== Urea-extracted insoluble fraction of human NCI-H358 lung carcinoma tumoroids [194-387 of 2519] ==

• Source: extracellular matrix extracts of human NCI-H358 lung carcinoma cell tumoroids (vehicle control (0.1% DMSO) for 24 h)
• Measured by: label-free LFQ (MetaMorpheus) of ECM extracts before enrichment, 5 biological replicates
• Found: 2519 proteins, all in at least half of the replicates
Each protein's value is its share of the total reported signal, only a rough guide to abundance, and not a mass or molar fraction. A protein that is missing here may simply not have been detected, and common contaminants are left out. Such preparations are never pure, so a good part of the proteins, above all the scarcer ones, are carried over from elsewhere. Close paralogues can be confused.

Nestin (NES): 0.11%; Nuclear mitotic apparatus protein 1 (NUMA1): 0.11%, known location: nucleus and nucleoplasm; Small ribosomal subunit protein eS19 (RPS19): 0.11%, known location: cytoplasm and nucleus; Clathrin heavy chain 1 (CLTC): 0.11%, known location: cytoplasmic vesicle membrane and membrane; Non-POU domain-containing octamer-binding protein (NONO): 0.11%, known location: nucleus and nucleolus; NADH dehydrogenase [ubiquinone] iron-sulfur protein 2, mitochondrial (NDUFS2): 0.1%, known location: mitochondrion; Coatomer subunit alpha (COPA): 0.1%, known location: cytoplasm and Golgi; Mitochondrial import receptor subunit TOM20 homolog (TOMM20): 0.1%, known location: mitochondrion; Serine/threonine-protein phosphatase PGAM5, mitochondrial (PGAM5): 0.1%, known location: mitochondrion; Large ribosomal subunit protein eL34 (RPL34): 0.1%, known location: cytoplasm and cytosol; Dolichyl-diphosphooligosaccharide--protein glycosyltransferase subunit DAD1 (DAD1): 0.1%, known location: endoplasmic reticulum; Ras-related protein Rab-14 (RAB14): 0.1%, known location: recycling endosome and early endosome membrane; Large ribosomal subunit protein uL10 (RPLP0): 0.1%, known location: nucleus and cytoplasm; Small ribosomal subunit protein uS15 (RPS13): 0.1%, known location: cytoplasm and nucleus; Catenin delta-2 (CTNND2): 0.1%, known location: nucleus and cell junction; Mitochondrial carrier homolog 1 (MTCH1): 0.1%, known location: mitochondrion; U3 small nucleolar RNA-associated protein 15 homolog (UTP15): 0.1%, known location: nucleus and nucleolus; Alpha-actinin-4 (ACTN4): 0.1%, known location: nucleus and cytoplasm; Large ribosomal subunit protein eL19 (RPL19): 0.1%, known location: cytoplasm; ATP synthase F(0) complex subunit g, mitochondrial (ATP5MG): 0.1%, known location: mitochondrion; Cytochrome b-c1 complex subunit 1, mitochondrial (UQCRC1): 0.1%, known location: mitochondrion; Dolichyl-diphosphooligosaccharide--protein glycosyltransferase subunit STT3A (STT3A): 0.097%, known location: endoplasmic reticulum; NADH dehydrogenase [ubiquinone] 1 beta subcomplex subunit 4 (NDUFB4): 0.096%, known location: mitochondrion; Putative histone H2B type 2-C (H2BC20P): 0.096%, known location: nucleus and chromosome; Catenin beta-1 (CTNNB1): 0.096%, known location: cytoplasm and nucleus.
RNA-binding protein 12B (RBM12B): 0.095%; Heterogeneous nuclear ribonucleoprotein L (HNRNPL): 0.095%, known location: nucleus and nucleoplasm; Cadherin-1 (CDH1): 0.095%, known location: cell junction and adherens junction; Phosphoglycerate kinase 1 (PGK1): 0.095%, known location: cytoplasm and cytosol; pre-rRNA 2'-O-ribose RNA methyltransferase FTSJ3 (FTSJ3): 0.094%, known location: nucleus and nucleolus; Interleukin enhancer-binding factor 2 (ILF2): 0.094%, known location: nucleus and nucleolus; Mitochondrial import receptor subunit TOM40 homolog (TOMM40): 0.093%, known location: mitochondrion; Small ribosomal subunit protein eS6 (RPS6): 0.092%, known location: cytoplasm and nucleus; Protein PML (PML): 0.092%, known location: nucleus and nucleoplasm; Small ribosomal subunit protein uS12 (RPS23): 0.092%, known location: cytoplasm and cytosol; NADH-ubiquinone oxidoreductase 75 kDa subunit, mitochondrial (NDUFS1): 0.092%, known location: mitochondrion; Protein ZNF365 (ZNF365): 0.091%, known location: cytoplasm and cytoskeleton; Ubiquitin-like modifier-activating enzyme 1 (UBA1): 0.091%, known location: cytoplasm and mitochondrion; Spectrin beta chain, non-erythrocytic 1 (SPTBN1): 0.09%, known location: cytoplasm and cytoskeleton; Cytochrome c oxidase subunit 6C (COX6C): 0.089%, known location: mitochondrion; Chromobox protein homolog 1 (CBX1): 0.087%, known location: nucleus; HLA class I histocompatibility antigen, A alpha chain (HLA-A): 0.087%, known location: cell membrane and endoplasmic reticulum; Ezrin (EZR): 0.087%, known location: apical cell membrane and cell projection; NHP2-like protein 1 (SNU13): 0.087%, known location: nucleus and nucleolus; Metaxin-1 (MTX1): 0.086%, known location: membrane and mitochondrion; Large ribosomal subunit protein eL30 (RPL30): 0.086%, known location: cytoplasm; Glyceraldehyde-3-phosphate dehydrogenase (GAPDH): 0.086%, known location: cytoplasm and cytosol; Heterogeneous nuclear ribonucleoprotein F (HNRNPF): 0.085%, known location: nucleus and nucleoplasm; Pescadillo homolog (PES1): 0.085%, known location: nucleus and nucleolus; Large ribosomal subunit protein eL21 (RPL21): 0.085%, known location: cytoplasm and cytosol.
Membrane-associated progesterone receptor component 2 (PGRMC2): 0.085%, known location: membrane and nucleus; Poly [ADP-ribose] polymerase 1 (PARP1): 0.085%, known location: chromosome and nucleus; GTP-binding nuclear protein Ran (RAN): 0.084%, known location: nucleus and cytoplasm; Splicing factor 3B subunit 3 (SF3B3): 0.083%, known location: nucleus; Heterogeneous nuclear ribonucleoprotein H (HNRNPH1): 0.083%, known location: nucleus and nucleoplasm; Very-long-chain (3R)-3-hydroxyacyl-CoA dehydratase 3 (HACD3): 0.082%, known location: endoplasmic reticulum; Large ribosomal subunit protein uL22 (RPL17): 0.082%, known location: cytoplasm; Adenosylhomocysteinase (AHCY): 0.08%, known location: cytoplasm and melanosome; U3 small nucleolar RNA-associated protein 4 homolog (UTP4): 0.08%, known location: nucleus and nucleolus; Ras-related protein Rab-25 (RAB25): 0.08%, known location: cell membrane and cytoplasmic vesicle; Transformer-2 protein homolog beta (TRA2B): 0.08%, known location: nucleus; MICOS complex subunit MIC27 (APOOL): 0.079%, known location: mitochondrion; Splicing factor, proline- and glutamine-rich (SFPQ): 0.079%, known location: nucleus and cytoplasm; Peroxiredoxin-1 (PRDX1): 0.079%, known location: cytoplasm and melanosome; Vigilin (HDLBP): 0.079%, known location: cytoplasm and nucleus; Serine/arginine-rich splicing factor 3 (SRSF3): 0.077%, known location: nucleus and cytoplasm; Large ribosomal subunit protein uL5 (RPL11): 0.077%, known location: nucleus and nucleolus; Galectin-1 (LGALS1): 0.077%, known location: secreted and extracellular space; Protein transport protein Sec16A (SEC16A): 0.076%, known location: endoplasmic reticulum and Golgi; E3 ubiquitin-protein ligase BRE1A (RNF20): 0.076%, known location: nucleus; Probable ATP-dependent RNA helicase DDX5 (DDX5): 0.076%, known location: nucleus and nucleolus; 14-3-3 protein epsilon (YWHAE): 0.076%, known location: nucleus and cytoplasm; DBIRD complex subunit ZNF326 (ZNF326): 0.075%, known location: nucleus; Large ribosomal subunit protein eL24 (RPL24): 0.075%, known location: cytoplasm; Polyadenylate-binding protein 4 (PABPC4): 0.075%, known location: cytoplasm.
Calcium uniporter protein, mitochondrial (MCU): 0.075%, known location: mitochondrion; Integrin beta-4 (ITGB4): 0.074%, known location: cell membrane and cell junction; Cysteine-rich protein 2 (CRIP2): 0.073%; Regulator of microtubule dynamics protein 3 (RMDN3): 0.073%, known location: mitochondrion and cytoplasm; Small ribosomal subunit protein eS25 (RPS25): 0.073%, known location: cytoplasm; LEM domain-containing protein 2 (LEMD2): 0.073%, known location: nucleus and cytoplasm; Non-selective voltage-gated ion channel VDAC2 (VDAC2): 0.073%, known location: mitochondrion and membrane; Protein disulfide-isomerase A4 (PDIA4): 0.072%, known location: endoplasmic reticulum and melanosome; Rab11 family-interacting protein 1 (RAB11FIP1): 0.072%, known location: recycling endosome and cytoplasmic vesicle; Apoptosis-inducing factor 1, mitochondrial (AIFM1): 0.072%, known location: mitochondrion and cytoplasm; Laminin subunit gamma-2 (LAMC2): 0.072%, known location: secreted and extracellular space; Large ribosomal subunit protein uL18 (RPL5): 0.072%, known location: cytoplasm and nucleus; Vesicle-associated membrane protein 8 (VAMP8): 0.071%, known location: lysosome and early endosome membrane; Cell division cycle 5-like protein (CDC5L): 0.071%, known location: nucleus and cytoplasm; Mitochondrial antiviral-signaling protein (MAVS): 0.071%, known location: mitochondrion and peroxisome; Glucose-6-phosphate isomerase (GPI): 0.071%, known location: cytoplasm and secreted; Small ribosomal subunit protein eS7 (RPS7): 0.071%, known location: cytoplasm and cytoskeleton; WD repeat-containing protein 75 (WDR75): 0.07%, known location: nucleus and nucleolus; Trifunctional enzyme subunit alpha, mitochondrial (HADHA): 0.07%, known location: mitochondrion; Nucleolar protein 11 (NOL11): 0.07%, known location: nucleus and nucleolus; DNA topoisomerase 1 (TOP1): 0.07%, known location: nucleus and nucleolus; Far upstream element-binding protein 1 (FUBP1): 0.07%, known location: nucleus; Large ribosomal subunit protein eL31 (RPL31): 0.07%, known location: cytoplasm; NADH dehydrogenase [ubiquinone] 1 beta subcomplex subunit 10 (NDUFB10): 0.07%, known location: mitochondrion; Annexin A2 (ANXA2): 0.069%, known location: secreted and extracellular space.
Cytochrome c oxidase subunit 6B1 (COX6B1): 0.069%, known location: mitochondrion; CDGSH iron-sulfur domain-containing protein 2 (CISD2): 0.068%, known location: endoplasmic reticulum and mitochondrion; NADPH--cytochrome P450 reductase (POR): 0.068%, known location: endoplasmic reticulum; Small ribosomal subunit protein uS10 (RPS20): 0.068%, known location: cytoplasm; Nucleophosmin (NPM1): 0.068%, known location: nucleus and nucleolus; Translocator protein (TSPO): 0.068%, known location: mitochondrion; Lupus La protein (SSB): 0.068%, known location: nucleus; Histone H1.2 (H1-2): 0.067%, known location: nucleus and chromosome; Microsomal glutathione S-transferase 1 (MGST1): 0.067%, known location: endoplasmic reticulum and mitochondrion; Plasminogen receptor (KT) (PLGRKT): 0.067%, known location: cell membrane; Small nuclear ribonucleoprotein Sm D3 (SNRPD3): 0.067%, known location: cytoplasm and cytosol; Eukaryotic translation initiation factor 4 gamma 1 (EIF4G1): 0.067%, known location: cytoplasm and nucleus; Transmembrane protein 43 (TMEM43): 0.067%, known location: endoplasmic reticulum and nucleus; ATPase family AAA domain-containing protein 3A (ATAD3A): 0.066%, known location: mitochondrion; Glucose-6-phosphate 1-dehydrogenase (G6PD): 0.066%, known location: cytoplasm and cytosol; MKI67 FHA domain-interacting nucleolar phosphoprotein (NIFK): 0.066%, known location: nucleus and nucleolus; Glutathione S-transferase P (GSTP1): 0.066%, known location: cytoplasm and mitochondrion; Lysosome membrane protein 2 (SCARB2): 0.066%, known location: lysosome; Elongation factor 1-gamma (EEF1G): 0.065%; Probable ATP-dependent RNA helicase DDX17 (DDX17): 0.065%, known location: nucleus and nucleolus; Mitochondrial Rho GTPase 2 (RHOT2): 0.065%, known location: mitochondrion; Small ribosomal subunit protein eS27 (RPS27): 0.065%, known location: cytoplasm and nucleus; Cytochrome c oxidase assembly factor 3 homolog, mitochondrial (COA3): 0.065%, known location: mitochondrion; Double-strand-break repair protein rad21 homolog (RAD21): 0.064%, known location: nucleus and chromosome; Calnexin (CANX): 0.064%, known location: endoplasmic reticulum and mitochondrion.
Hexokinase-1 (HK1): 0.064%, known location: mitochondrion and cytoplasm; Basigin (BSG): 0.064%, known location: melanosome and cell membrane; Large ribosomal subunit protein eL29 (RPL29): 0.063%, known location: cytoplasm; NADH dehydrogenase [ubiquinone] 1 beta subcomplex subunit 9 (NDUFB9): 0.063%, known location: mitochondrion; Coatomer subunit beta' (COPB2): 0.063%, known location: cytoplasm and cytosol; Collagen alpha-3(VI) chain (COL6A3): 0.063%, known location: secreted and extracellular space; Heterogeneous nuclear ribonucleoprotein R (HNRNPR): 0.063%, known location: nucleus and microsome; SWI/SNF-related matrix-associated actin-dependent regulator of chromatin subfamily A member 5 (SMARCA5): 0.063%, known location: nucleus and chromosome; Transmembrane emp24 domain-containing protein 10 (TMED10): 0.063%, known location: endoplasmic reticulum and Golgi; Barrier-to-autointegration factor (BANF1): 0.062%, known location: nucleus and chromosome; Bifunctional glutamate/proline--tRNA ligase (EPRS1): 0.062%, known location: cytoplasm and cytosol; Talin-1 (TLN1): 0.062%, known location: cell projection and ruffle membrane; Guanine nucleotide-binding protein G(i) subunit alpha-2 (GNAI2): 0.061%, known location: cytoplasm and cytoskeleton; Peroxiredoxin-2 (PRDX2): 0.061%, known location: cytoplasm; Aspartate--tRNA ligase, cytoplasmic (DARS1): 0.061%, known location: cytoplasm and cytosol; Dolichyl-diphosphooligosaccharide--protein glycosyltransferase subunit STT3B (STT3B): 0.061%, known location: endoplasmic reticulum; Lysine--tRNA ligase (KARS1): 0.061%, known location: cytoplasm and cytosol; Polypyrimidine tract-binding protein 1 (PTBP1): 0.061%, known location: nucleus; Large ribosomal subunit protein uL16 (RPL10): 0.061%, known location: cytoplasm; Brain acid soluble protein 1 (BASP1): 0.06%, known location: cell membrane and cell projection; Cytochrome c oxidase subunit 2 (MT-CO2): 0.06%, known location: mitochondrion; Vinculin (VCL): 0.06%, known location: cell membrane and cell junction; Gelsolin (GSN): 0.06%, known location: cytoplasm and cytoskeleton; Cell cycle and apoptosis regulator protein 2 (CCAR2): 0.059%, known location: nucleus and cytoplasm; Thrombospondin-1 (THBS1): 0.059%, known location: secreted and cell surface.
T-complex protein 1 subunit zeta (CCT6A): 0.059%, known location: cytoplasm; RuvB-like 2 (RUVBL2): 0.059%, known location: nucleus and nucleoplasm; C-1-tetrahydrofolate synthase, cytoplasmic (MTHFD1): 0.059%, known location: cytoplasm; Ribosome-binding protein 1 (RRBP1): 0.059%, known location: endoplasmic reticulum; Small ribosomal subunit protein eS12 (RPS12): 0.059%, known location: cytoplasm and nucleus; NADH-cytochrome b5 reductase 1 (CYB5R1): 0.058%, known location: membrane; Vesicle-trafficking protein SEC22b (SEC22B): 0.058%, known location: endoplasmic reticulum and Golgi; KRR1 small subunit processome component homolog (KRR1): 0.058%, known location: nucleus and nucleolus; Integrin alpha-3 (ITGA3): 0.058%, known location: cell membrane and cell projection; Ribosomal protein uL30-like (RPL7L1): 0.058%; Importin subunit beta-1 (KPNB1): 0.058%, known location: cytoplasm and nucleus; Triosephosphate isomerase (TPI1): 0.058%, known location: cytoplasm; T-complex protein 1 subunit theta (CCT8): 0.058%, known location: cytoplasm and cytoskeleton; Epoxide hydrolase 1 (EPHX1): 0.058%, known location: microsome membrane and endoplasmic reticulum; Protein RCC2 (RCC2): 0.057%, known location: nucleus and nucleolus; Sorting and assembly machinery component 50 homolog (SAMM50): 0.057%, known location: mitochondrion and cytoplasm; Mitochondrial inner membrane protein OXA1L (OXA1L): 0.057%, known location: mitochondrion; Dipeptidyl peptidase 1 (CTSC): 0.057%, known location: lysosome; Bone marrow stromal antigen 2 (BST2): 0.057%, known location: Golgi and cell membrane; Thioredoxin-dependent peroxide reductase, mitochondrial (PRDX3): 0.057%, known location: mitochondrion and cytoplasm; Heat shock 70 kDa protein 1A (HSPA1A): 0.057%, known location: cytoplasm and nucleus; DNA replication licensing factor MCM7 (MCM7): 0.057%, known location: nucleus and chromosome; Coiled-coil domain-containing protein 127 (CCDC127): 0.057%; Heterogeneous nuclear ribonucleoprotein U-like protein 1 (HNRNPUL1): 0.056%, known location: nucleus; Chloride intracellular channel protein 1 (CLIC1): 0.056%, known location: nucleus and cytoplasm.
Transforming growth factor-beta-induced protein ig-h3 (TGFBI): 0.056%, known location: secreted and extracellular space; CD166 antigen (ALCAM): 0.056%, known location: cell membrane and cell projection; Vesicle-associated membrane protein-associated protein B/C (VAPB): 0.056%, known location: endoplasmic reticulum; WD repeat-containing protein 43 (WDR43): 0.056%, known location: nucleus and nucleolus; Programmed cell death 6-interacting protein (PDCD6IP): 0.055%, known location: cytoplasm and cytosol; Lysosomal alpha-glucosidase (GAA): 0.055%, known location: lysosome; T-complex protein 1 subunit eta (CCT7): 0.055%, known location: cytoplasm; Armadillo repeat-containing X-linked protein 3 (ARMCX3): 0.055%, known location: mitochondrion and cytoplasm; Protein MAL2 (MAL2): 0.055%, known location: cell membrane and apical cell membrane; Cellular retinoic acid-binding protein 2 (CRABP2): 0.055%, known location: cytoplasm and endoplasmic reticulum; ATP-dependent RNA helicase DHX15 (DHX15): 0.055%, known location: nucleus and nucleolus; ATP synthase peripheral stalk subunit b, mitochondrial (ATP5PB): 0.055%, known location: mitochondrion; Serine/arginine-rich splicing factor 9 (SRSF9): 0.055%, known location: nucleus; Fascin (FSCN1): 0.055%, known location: cytoplasm and cytosol; Constitutive coactivator of PPAR-gamma-like protein 1 (FAM120A): 0.055%, known location: cytoplasm and cell membrane; Mitochondrial import inner membrane translocase subunit TIM50 (TIMM50): 0.054%, known location: mitochondrion and nucleus; Golgi membrane protein 1 (GOLM1): 0.054%, known location: Golgi; Stress-induced-phosphoprotein 1 (STIP1): 0.054%, known location: cytoplasm and nucleus; Heterogeneous nuclear ribonucleoprotein D-like (HNRNPDL): 0.053%, known location: nucleus and cytoplasm.